**dmsA Dimethyl sulfoxide reductase DmsA, Escherichia coli**

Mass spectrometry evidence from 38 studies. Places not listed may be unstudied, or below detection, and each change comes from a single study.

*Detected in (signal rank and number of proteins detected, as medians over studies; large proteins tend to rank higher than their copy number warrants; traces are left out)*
- cultured cells (Escherichia coli with Eggerthella lenta)	rank 380 of 1300 (1 study)
- adhered cells	rank 350 of 1000 (1 study)
- cultured cells (Escherichia coli with Escherichia phage hildybeyeler)	rank 610 of 2400 (1 study)
- cultured cells	rank 620 of 1900 (29 studies, middle half 410 to 850)
- biofilm	rank 670 of 2100 (2 studies, 460 to 890)
- cultured cells (Escherichia coli with Escherichia virus T7)	rank 1800 of 2700 (1 study)

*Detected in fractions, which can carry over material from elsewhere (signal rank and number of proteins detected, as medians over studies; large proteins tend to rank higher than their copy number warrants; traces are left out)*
- cultured cells, Tris/Triton X-100-soluble fraction	rank 31 of 820 (1 study)
- cultured cells, membrane vesicles, gradient fraction 4	rank 66 of 2000 (1 study)
- cultured cells, membrane vesicles, gradient fraction 5	rank 70 of 2000 (1 study)
- cultured cells, membrane vesicles, gradient fraction 3	rank 65 of 1600 (1 study)
- cultured cells, membrane vesicles, gradient fraction 6	rank 82 of 2000 (1 study)
- cultured cells, membrane vesicles, gradient fraction 2	rank 63 of 760 (1 study)
- cultured cells, membranes	rank 100 of 2000 (1 study)
- cultured cells, membrane vesicles, gradient fraction 7	rank 130 of 2000 (1 study)
- cultured cells, membrane vesicles, gradient fraction 11	rank 150 of 1900 (1 study)
- cultured cells, inclusion bodies	rank 120 of 1100 (1 study)
- cultured cells, Tris/SDS-soluble fraction	rank 120 of 650 (1 study)
- cultured cells, membrane vesicles, gradient fraction 8	rank 210 of 2000 (1 study)
- cultured cells, insoluble fraction	rank 220 of 1900 (1 study)

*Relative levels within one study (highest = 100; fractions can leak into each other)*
- fractions of cultured cells: membrane vesicles, gradient fraction 4 100, membrane vesicles, gradient fraction 3 91, membrane vesicles, gradient fraction 5 79, membrane vesicles, gradient fraction 2 72, down to membrane vesicles 35
- fractions of cultured cells: Tris/Triton X-100-soluble fraction 100, Tris/SDS-soluble fraction 24, Tris-soluble fraction 1

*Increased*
- Escherichia coli K-12 DH5α cells grown in M9LB medium; early stationary phase vs exponential phase: 7.2× (n=3)
- Escherichia coli ATCC 25922 grown to early stationary phase in Mueller-Hinton broth; nitroxoline-resistant mutant M1 vs wild type: 1.8× (n=4)
- Escherichia coli ATCC 25922 grown to early stationary phase in Mueller-Hinton broth; nitroxoline-resistant mutant M7 vs wild type: 1.6× (n=4)
- Escherichia coli BW25113 cells grown in Mueller Hinton broth, exponential phase; tolC ybjP double deletion vs wild type, exponential phase: 1.8× (n=3)

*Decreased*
- Escherichia coli MG1655 cells grown in LB; dnaKJ deletion vs wild type: 1.9× (n=2)
- Escherichia coli BW25113 cultures carrying the pMW118 vector; CP4-57 prophage deletion vs wild type, both with pMW118 vector: quantified only in wild type (n=3)
- Escherichia coli BW25113 cultures carrying the pMW118 vector; ssrA deletion vs wild type, both with pMW118 vector: 1.5× (n=3)
- uropathogenic Escherichia coli CFT073 cells grown in MOPS glucose minimal medium; fur deletion vs wild type, anaerobic growth: 220× (n=3)
- uropathogenic Escherichia coli CFT073 cells grown in MOPS glucose minimal medium; aerobic vs anaerobic growth, wild type: 300× (n=3)
- Escherichia coli K-12 MG1655 cells grown in MOPS glucose minimal medium; fur deletion vs wild type, anaerobic growth: 70× (n=3)
- Escherichia coli K-12 MG1655 cells grown in MOPS glucose minimal medium; aerobic vs anaerobic growth, wild type: 210× (n=3)
- Escherichia coli K-12 cells growing in LB; 90 min outgrowth vs stationary phase (0 min): 4.2× (n=2)
- Escherichia coli K-12 MG1655 cultures; lon E240K suppressor vs rnpA49 parent, both at 30 C: 1.4× (n=2)
- Escherichia coli K-12 MG1655 cultures; 5x rnpA49 amplification vs rnpA49 parent, both at 30 C: 1.5× (n=2)
- Escherichia coli K-12 MG1655 cultures; 5x rnpA49 amplification vs rnpA49 parent, both at 40 C: 2.5× (n=2)
- Escherichia coli ATCC 25922 cultures in LB medium; recA deletion vs wild type, both treated with ciprofloxacin: 3.5× (n=6)
- Escherichia coli clinical isolate FI14 cultures in LB medium; recA deletion vs wild type, both treated with ciprofloxacin: quantified only in wild type (n=6)
- Escherichia coli BW25113 cells grown anaerobically in LB with nitrate; tusA deletion vs wild type: 2.6× (n=3)
- Escherichia coli BW25113 cells grown anaerobically in LB with nitrate; 2,2'-dipyridyl (iron chelation) vs no chelator, in tusA deletion: quantified only in ΔtusA (n=3)

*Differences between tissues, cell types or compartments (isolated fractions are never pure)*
- Escherichia coli K-12 MG1655 cells grown in LB to early stationary phase; Tris/Triton X-100-soluble fraction vs Tris-soluble fraction: 110× higher (n=3)
- Escherichia coli K-12 MG1655 cells grown in LB to early stationary phase; Tris/SDS-soluble fraction vs Tris-soluble fraction: 15× higher (n=3)